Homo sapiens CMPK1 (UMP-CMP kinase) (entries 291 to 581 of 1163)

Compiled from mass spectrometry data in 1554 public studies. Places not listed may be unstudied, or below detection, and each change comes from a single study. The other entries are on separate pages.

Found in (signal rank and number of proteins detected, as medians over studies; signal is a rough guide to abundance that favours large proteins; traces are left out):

- T-REx-293 cells — rank 900 of 7100 (2 studies, 700 to 1100)
- subcutaneous adipose tissue — rank 600 of 3100 (4 studies, 510 to 780)
- MOLT-4 cells — rank 810 of 5600 (2 studies, 700 to 910)
- SK-MEL-2 cells — rank 870 of 6600 (1 study)
- cartilage — rank 270 of 620 (1 study)
- left atrium — rank 790 of 5300 (1 study)
- right atrium — rank 780 of 5200 (2 studies, 760 to 800)
- KCNR cells — rank 1000 of 8700 (1 study)
- glioblastoma — rank 650 of 3600 (7 studies, 280 to 2200)
- iPSC-derived myoblasts — rank 820 of 5700 (1 study)
- fibroblasts (Homo sapiens with human cytomegalovirus) — rank 880 of 6600 (1 study)
- Caki-1 cells — rank 510 of 2200 (3 studies, 400 to 910)
- induced hepatocytes — rank 840 of 5900 (1 study)
- BLM cells — rank 960 of 7700 (1 study)
- LPS141 cells — rank 900 of 6600 (1 study)
- H4 neuroglioma cells — rank 650 of 3500 (1 study)
- naive T cells — rank 810 of 5400 (1 study)
- HFFF2 cells — rank 900 of 6700 (1 study)
- pancreatic duct-like organoids — rank 790 of 5200 (2 studies, 790 to 800)
- proximal colon — rank 440 of 1600 (1 study)
- AC16 cells — rank 890 of 6500 (2 studies, 890 to 900)
- RCC4 cells — rank 890 of 6300 (1 study)
- breast — rank 730 of 4200 (4 studies, 480 to 1700)
- prostate cancer cells — rank 940 of 7100 (3 studies, 670 to 1400)
- endometrial stromal cells — rank 400 of 1300 (1 study)
- SU-DIPGXIII cells — rank 580 of 2600 (1 study)
- PNT1A cells — rank 830 of 5300 (1 study)
- LX-2 cells — rank 970 of 7300 (2 studies, 680 to 1300)
- SK-N-BE(2)-C cells — rank 780 of 4700 (1 study)
- glioblastoma tumor — rank 640 of 3100 (1 study)
- SK-N-SH cells (Homo sapiens with Severe acute respiratory syndrome coronavirus 2) — rank 780 of 4600 (1 study)
- skeletal muscle myotubes — rank 670 of 3400 (2 studies, 480 to 860)
- MRC-5 cells — rank 680 of 3500 (3 studies, 630 to 1300)
- EOL-1 cells — rank 870 of 5900 (1 study)
- cultured cancer cells — rank 1000 of 8300 (1 study)
- monocyte-derived mature dendritic cells (Homo sapiens with Human alphaherpesvirus 1) — rank 720 of 3900 (1 study)
- meningioma — rank 380 of 1100 (3 studies, 240 to 620)
- Huh7 cells (Homo sapiens with Dengue virus) — rank 490 of 1800 (1 study)
- skin tumor — rank 930 of 6500 (1 study)
- LM3 cells — rank 840 of 5300 (1 study)
- BxPC-3 cells — rank 670 of 3300 (3 studies, 670 to 720)
- monocytes (Homo sapiens with Zika virus) — rank 620 of 2800 (1 study)
- HFFF2 cells (Homo sapiens with Human betaherpesvirus 5) — rank 950 of 6800 (1 study)
- pelvis — rank 850 of 5400 (1 study)
- EA.hy926 cells — rank 1000 of 7900 (2 studies, 790 to 1300)
- AC16 cells (Homo sapiens with Severe acute respiratory syndrome coronavirus 2) — rank 760 of 4400 (1 study)
- fibroblasts — rank 950 of 6800 (5 studies, 500 to 1900)
- mature monocyte-derived dendritic cells (Homo sapiens with human herpesvirus 2) — rank 720 of 3800 (1 study)
- TT cells — rank 1000 of 8100 (1 study)
- RKO cells — rank 840 of 5200 (9 studies, middle half 660 to 1100)
- trophoblast stem cells — rank 840 of 5200 (2 studies, 760 to 920)
- MCF10A cells — rank 780 of 4500 (10 studies, middle half 630 to 1700)
- buccal epithelial cells — rank 250 of 440 (1 study)
- OCI-AML3 cells — rank 770 of 4300 (3 studies, 740 to 1200)
- Expi293F cells — rank 680 of 3400 (1 study)
- aortic endothelial cells — rank 920 of 6100 (2 studies, 330 to 1500)
- H1792 cells — rank 630 of 2900 (1 study)
- TIG-3 cells — rank 960 of 6700 (1 study)
- thrombus — rank 570 of 2300 (1 study)
- CD4+CCR6+ T cells — rank 840 of 5000 (1 study)
- OECM-1 cells — rank 980 of 6700 (1 study)
- retina — rank 770 of 4100 (2 studies, 720 to 820)
- iPSC-derived neurons — rank 990 of 6800 (6 studies, 460 to 4800)
- lymphoblastoid cells — rank 720 of 3600 (2 studies, 540 to 910)
- MUTZ-3 cells — rank 780 of 4200 (1 study)
- liver microtissues — rank 440 of 1300 (1 study)
- RPE1 cells — rank 670 of 3000 (5 studies, 360 to 920)
- monocyte-derived macrophages — rank 860 of 5000 (8 studies, middle half 750 to 940)
- bone marrow mesenchymal stem cells — rank 760 of 4000 (3 studies, 550 to 1700)
- A1847 cells — rank 800 of 4400 (1 study)
- MOLM-13 cells — rank 840 of 4800 (4 studies, 550 to 1000)
- monocyte-derived mature dendritic cells (Homo sapiens with Human alphaherpesvirus 2) — rank 760 of 3900 (1 study)
- small intestine epithelium — rank 360 of 890 (1 study)
- rectal cancer — rank 770 of 4000 (1 study)
- hESC-derived organoids — rank 1000 of 7200 (1 study)
- 143B cells — rank 820 of 4500 (1 study)
- meibomian gland carcinoma cells — rank 750 of 3800 (1 study)
- thyroid gland — rank 770 of 4000 (3 studies, 750 to 850)
- PLB-985 cells — rank 940 of 5900 (1 study)
- cortical organoids — rank 860 of 4800 (5 studies, 680 to 1400)
- cortical neurons — rank 570 of 2200 (1 study)
- umbilical vein endothelial cells — rank 790 of 4100 (6 studies, 500 to 920)
- WPMY-1 cells — rank 680 of 3100 (1 study)
- thoracic aorta — rank 1000 of 6800 (1 study)
- epidermal keratinocytes — rank 630 of 2600 (2 studies)
- lymph node — rank 560 of 2000 (1 study)
- HEK293 cells — rank 930 of 5500 (51 studies, middle half 670 to 1200)
- soleus muscle — rank 860 of 4700 (2 studies, 500 to 1200)
- liver spheroids — rank 760 of 3700 (2 studies, 550 to 980)
- brain organoids (Homo sapiens with Oropouche virus) — rank 910 of 5200 (1 study)
- LS180 cells — rank 1300 of 11000 (1 study)
- exocrine pancreas parenchyma — rank 620 of 2500 (1 study)
- MNT-1 cells — rank 960 of 5800 (2 studies, 620 to 1300)
- kidney cortex — rank 860 of 4600 (2 studies, 800 to 920)
- A549 cells (Homo sapiens with Influenza A virus) — rank 1100 of 7100 (4 studies, 890 to 5600)
- C3A cells — rank 740 of 3400 (1 study)
- JJN-3 cells — rank 1200 of 8400 (1 study)
- mural thrombus — rank 530 of 1700 (1 study)
- mitral valve — rank 550 of 1900 (2 studies, 340 to 760)
- SGBS preadipocytes — rank 650 of 2600 (1 study)
- urothelial tumoroids — rank 790 of 3800 (1 study)
- MDA-MB-231 cells — rank 820 of 4100 (40 studies, middle half 700 to 990)
- AMO-1 cells — rank 800 of 3900 (2 studies, 510 to 1100)
- HT-29 cells — rank 1100 of 7100 (6 studies, 520 to 1300)
- NCI-H1975 cells — rank 950 of 5500 (2 studies, 870 to 1000)
- meninges — rank 670 of 2800 (2 studies, 310 to 1000)
- U251 cells — rank 940 of 5400 (3 studies, 710 to 2000)
- glomeruli — rank 790 of 3800 (2 studies, 720 to 870)
- epidermis — rank 580 of 2100 (4 studies, 250 to 1500)
- HGEK-16 gingival keratinocytes (Homo sapiens with Aggregatibacter actinomycetemcomitans) — rank 740 of 3300 (1 study)
- 3D intestinal model — rank 420 of 1100 (1 study)
- lung — rank 750 of 3400 (9 studies, middle half 690 to 820)
- 22Rv1 cells — rank 920 of 5100 (9 studies, middle half 710 to 1100)
- aortic valve — rank 800 of 3800 (1 study)
- OCI-Ly1 cells — rank 1200 of 7900 (1 study)
- vertebra bone marrow — rank 960 of 5400 (1 study)
- HK-2 cells (Homo sapiens with Severe acute respiratory syndrome coronavirus 2) — rank 860 of 4300 (1 study)
- SUIT-2 cells — rank 620 of 2300 (2 studies, 610 to 640)
- saliva — rank 380 of 860 (2 studies, 230 to 540)
- MKN cells — rank 620 of 2200 (1 study)
- hippocampus — rank 840 of 4100 (4 studies, 800 to 1600)
- testis — rank 990 of 5700 (1 study)
- HGEK-16 gingival keratinocytes (Homo sapiens with Aggregatibacter aphrophilus) — rank 750 of 3300 (1 study)
- pancreatic tumor stroma — rank 570 of 1900 (1 study)
- teratoma — rank 760 of 3400 (1 study)
- gastric cancer cell lines — rank 1100 of 7500 (1 study)
- NCI-H2030 cells — rank 980 of 5600 (2 studies, 770 to 1200)
- patient-derived glioblastoma cells — rank 840 of 4100 (1 study)
- Mono-Mac-6 cells — rank 1000 of 6000 (1 study)
- skin-derived mast cells — rank 840 of 4100 (1 study)
- white blood cells — rank 600 of 2100 (2 studies, 340 to 860)
- ReN-derived astrocytes — rank 630 of 2300 (1 study)
- skin — rank 710 of 2900 (13 studies, middle half 640 to 920)
- sweat — rank 400 of 920 (2 studies)
- pheochromocytoma cells — rank 800 of 3600 (1 study)
- H4 cells — rank 950 of 5100 (1 study)
- metastatic pancreatic ductal adenocarcinoma tumor — rank 1100 of 7000 (1 study)
- brain — rank 910 of 4700 (5 studies, 530 to 1200)
- bone marrow reticulocytes — rank 560 of 1700 (1 study)
- MFM223 and MDA-MB-231 cells — rank 1100 of 6900 (1 study)
- kidney tubules — rank 940 of 5000 (1 study)
- OMM2.5 cells — rank 780 of 3400 (1 study)
- melanoma — rank 1200 of 7300 (3 studies, 890 to 2300)
- Mast97 cells — rank 1300 of 8700 (1 study)
- pluripotent stem cell-derived neurons — rank 860 of 4100 (1 study)
- RD cells — rank 1200 of 7700 (2 studies, 720 to 1700)
- oocytes — rank 590 of 1900 (1 study)
- SEM cells — rank 1200 of 8100 (1 study)
- gingival crevicular fluid — rank 400 of 880 (1 study)
- CD8+ T cells — rank 660 of 2400 (4 studies, 550 to 1400)
- OCI cells — rank 730 of 2900 (1 study)
- Ishikawa cells — rank 990 of 5400 (2 studies, 440 to 1500)
- lung microvascular endothelial cells — rank 920 of 4600 (1 study)
- brainstem — rank 860 of 4000 (1 study)
- endothelial cells — rank 900 of 4300 (1 study)
- prostate tumor orthograft (Homo sapiens with Mus musculus) — rank 740 of 3000 (1 study)
- trigeminal ganglion — rank 650 of 2300 (1 study)
- bone marrow mesenchymal progenitor cells — rank 800 of 3500 (1 study)
- PL-21 cells — rank 1000 of 5700 (1 study)
- A-498 cells — rank 1000 of 5300 (2 studies, 850 to 1200)
- SW480 cells — rank 1200 of 7400 (6 studies, 660 to 1700)
- GP2d cells — rank 1100 of 6200 (1 study)
- SW1990 cells — rank 1200 of 7000 (1 study)
- activated CD4+ T cells — rank 810 of 3400 (1 study)
- iPSC-derived cardiomyocytes — rank 1100 of 6000 (7 studies, 470 to 2600)
- N/TERT keratinocytes — rank 950 of 4700 (1 study)
- cancer cell lines — rank 1200 of 6900 (2 studies, 880 to 1400)
- NALM-6 cells — rank 1200 of 8100 (1 study)
- sputum — rank 590 of 1800 (3 studies, 520 to 1200)
- NCI-H838 cells — rank 780 of 3100 (1 study)
- Huh7 cells (Homo sapiens with Severe acute respiratory syndrome coronavirus 2) — rank 1100 of 5900 (2 studies, 900 to 1200)
- adipose tissue mast cells — rank 760 of 3000 (1 study)
- THP-1 cells — rank 950 of 4600 (18 studies, middle half 570 to 1300)
- SK-MEL-28 cells — rank 1200 of 7000 (2 studies, 1000 to 1300)
- RS4;11 cells — rank 1100 of 5800 (1 study)
- cytotrophoblast progenitor cells — rank 750 of 2900 (1 study)
- lung tumor — rank 960 of 4700 (5 studies, 740 to 2200)
- testicular peritubular cells — rank 710 of 2600 (2 studies, 630 to 780)
- A549 cells — rank 1100 of 6200 (30 studies, middle half 900 to 1500)
- decidua — rank 610 of 1900 (1 study)
- CD3+ T cells — rank 780 of 3100 (1 study)
- Kasumi-1 cells — rank 940 of 4500 (3 studies, 850 to 1100)
- alveolar type 2 epithelial cells — rank 720 of 2600 (1 study)
- LS174T cells — rank 970 of 4700 (2 studies, 950 to 990)
- induced regulatory T cells — rank 830 of 3500 (1 study)
- HEK293T cells — rank 1000 of 5300 (46 studies, middle half 780 to 1500)
- cerebral cortex — rank 1000 of 5500 (5 studies, 440 to 1100)
- urinary bladder — rank 780 of 3100 (2 studies, 600 to 960)
- A431/CCKBR cells — rank 840 of 3500 (1 study)
- Ramos cells — rank 950 of 4500 (5 studies, 800 to 1200)
- thyroid — rank 620 of 1900 (1 study)
- keratinocytes — rank 900 of 4100 (6 studies, 160 to 1400)
- PEO1 cells — rank 1100 of 6300 (1 study)
- brain microvascular endothelial cells — rank 990 of 4900 (5 studies, 790 to 1800)
- OVCAR-3 cells — rank 1200 of 7300 (3 studies, 990 to 1900)
- HGEK-16 gingival keratinocytes (Homo sapiens with Aggregatibacter aphrophilus with Aggregatibacter actinomycetemcomitans) — rank 820 of 3300 (1 study)
- UPMM3 cells — rank 810 of 3200 (1 study)
- SKM-1 cells — rank 1100 of 6000 (1 study)
- HFF-1 cells (Homo sapiens with Human betaherpesvirus 5) — rank 1000 of 5100 (1 study)
- KG-1a cells — rank 1100 of 6000 (1 study)
- Caco-2 cells — rank 1000 of 4900 (6 studies, 130 to 2000)
- white matter — rank 640 of 2000 (6 studies, 520 to 2000)
- induced neurons — rank 1100 of 5900 (5 studies, 480 to 2800)
- amnion — rank 660 of 2100 (1 study)
- PC-3 and PC-3M cells — rank 730 of 2600 (1 study)
- placenta barrier model — rank 1200 of 7000 (1 study)
- conventional CD4+ T cells — rank 780 of 3000 (1 study)
- bile duct — rank 750 of 2800 (2 studies, 480 to 1000)
- MM6 cells — rank 1100 of 5900 (1 study)
- bile — rank 650 of 2000 (2 studies, 560 to 740)
- KG-1 cells — rank 1100 of 6000 (1 study)
- pericytes (Homo sapiens with Severe acute respiratory syndrome coronavirus 2) — rank 1200 of 6500 (1 study)
- NB4 cells — rank 1000 of 4900 (2 studies, 880 to 1200)
- foreskin fibroblasts — rank 790 of 3000 (3 studies, 520 to 1100)
- myospheres — rank 720 of 2500 (1 study)
- seminal plasma — rank 410 of 780 (1 study)
- neural stem cells — rank 1300 of 8400 (2 studies)
- breast tumor — rank 940 of 4100 (7 studies, 490 to 1200)
- lentoid bodies — rank 1400 of 8700 (1 study)
- SK-N-BE(2) cells — rank 1200 of 6600 (2 studies, 450 to 1900)
- right ventricle myocardium — rank 750 of 2600 (1 study)
- IMR-90 cells — rank 1300 of 7500 (1 study)
- cardiac microtissue — rank 850 of 3300 (1 study)
- A549-ACE2 cells (Homo sapiens with Severe acute respiratory syndrome coronavirus 2) — rank 1100 of 5700 (3 studies, 980 to 1600)
- skin mast cells — rank 800 of 2900 (1 study)
- GSC456 glioblastoma stem cells — rank 1200 of 7000 (1 study)
- ARPE-19 cells — rank 1200 of 6600 (2 studies, 400 to 2000)
- A549 cells (Homo sapiens with Simian adenovirus Y25 with Severe acute respiratory syndrome coronavirus 2) — rank 1200 of 6400 (1 study)
- thymus — rank 820 of 3100 (1 study)
- kidney tubular epithelial cells — rank 1400 of 9200 (1 study)
- LGG275 astrocytoma cells — rank 1100 of 5300 (1 study)
- SNU-475 cells — rank 480 of 1000 (1 study)
- HPDE cells — rank 750 of 2500 (1 study)
- monocytes — rank 820 of 3000 (3 studies, 660 to 920)
- blood serum — rank 550 of 1300 (1 study)
- HBEC3-KT cells — rank 1000 of 4600 (1 study)
- PeTa cells — rank 910 of 3700 (1 study)
- COR-L24 cells — rank 1400 of 8500 (1 study)
- outer foreskin — rank 370 of 600 (1 study)
- ML-2 cells — rank 1200 of 5800 (1 study)
- SK-HEP-1 cells — rank 910 of 3600 (1 study)
- SH-SY5Y cells — rank 1300 of 7300 (14 studies, middle half 1200 to 1600)
- Calu-3 cells — rank 1300 of 7400 (2 studies, 140 to 2500)
- heart — rank 1000 of 4300 (2 studies, 940 to 1100)
- A549-ACE2 cells (Homo sapiens with Severe acute respiratory syndrome-related coronavirus) — rank 1200 of 5700 (1 study)
- Ewing sarcoma xenograft tumors (Homo sapiens with Mus musculus) — rank 1100 of 5600 (1 study)
- U937 cells — rank 1100 of 5400 (6 studies, 190 to 1900)
- WaGa cells (Homo sapiens with Merkel cell polyomavirus) — rank 990 of 4200 (1 study)
- NCI-H1650 cells — rank 890 of 3300 (1 study)
- high-grade glioma — rank 910 of 3500 (2 studies, 700 to 1100)
- BT-549 cells — rank 1200 of 5900 (4 studies, 510 to 1700)
- MAST109 cells — rank 1400 of 8700 (1 study)
- brainstem organoids — rank 850 of 3000 (1 study)
- pericytes (Homo sapiens with Human immunodeficiency virus 1 with Severe acute respiratory syndrome coronavirus 2) — rank 1300 of 6500 (1 study)
- hCMEC/D3 cells — rank 1200 of 5500 (2 studies, 890 to 1400)
- inner foreskin — rank 380 of 580 (1 study)
- T24 cells — rank 1000 of 4400 (4 studies, 960 to 1300)
- PL45 cells — rank 780 of 2500 (1 study)
- AML cells — rank 1200 of 5800 (4 studies, 360 to 1500)
- A549 cells (Homo sapiens with Influenza B virus) — rank 1100 of 5300 (1 study)
- U2OS cells — rank 1100 of 5200 (18 studies, middle half 820 to 1700)
- A549-ACE2 cells — rank 1200 of 5700 (3 studies, 1000 to 1800)
- frontal cortex — rank 930 of 3500 (6 studies, 620 to 1200)
- paraganglioma — rank 930 of 3500 (1 study)
- interventricular septum — rank 1200 of 5400 (1 study)
- MCF-7 cells — rank 1100 of 4600 (32 studies, middle half 840 to 1400)
- LUHMES cells — rank 1100 of 4700 (2 studies, 800 to 1400)
- WM239A cells — rank 1400 of 7200 (1 study)
- kidney — rank 880 of 3100 (8 studies, middle half 730 to 1000)
- A549 cells (Homo sapiens with Human adenovirus C serotype 5) — rank 1200 of 5600 (1 study)
- pleura — rank 1200 of 5500 (1 study)
- left ventricle myocardium — rank 670 of 1700 (2 studies, 520 to 810)
- WM-266-4 cells — rank 790 of 2500 (1 study)
- HGEK-16 gingival keratinocytes — rank 890 of 3100 (1 study)
- HT-1080 cells — rank 1100 of 5000 (5 studies, 680 to 1700)
- NCI-H1568 cells — rank 1400 of 7200 (1 study)
- dermal interstitial fluid — rank 580 of 1300 (1 study)
- ME-1 cells — rank 1200 of 5800 (1 study)
- KARPAS-45 cells — rank 940 of 3400 (1 study)
- HK-2 cells — rank 1100 of 4600 (2 studies, 770 to 1400)
- HaCaT cells — rank 920 of 3200 (8 studies, middle half 560 to 1000)
- regulatory T cells — rank 900 of 3100 (1 study)
- Tig120 fibroblasts — rank 960 of 3500 (1 study)
- TEX cells — rank 1300 of 6800 (1 study)
- Merkel cell carcinoma xenograft tumor (Homo sapiens with Mus musculus) — rank 1700 of 11000 (1 study)
- LN-18 cells — rank 780 of 2300 (1 study)
- Caki-2 cells — rank 750 of 2100 (2 studies, 490 to 1000)
- HFFF-TERT fibroblasts (Homo sapiens with Human betaherpesvirus 5) — rank 1400 of 7000 (2 studies, 820 to 1900)
- tumor — rank 1300 of 6200 (1 study)
- MRC-5 cells (Homo sapiens with Simian adenovirus Y25 with Severe acute respiratory syndrome coronavirus 2) — rank 1300 of 5900 (1 study)
- HCT116 cells — rank 1200 of 5100 (34 studies, middle half 1000 to 1400)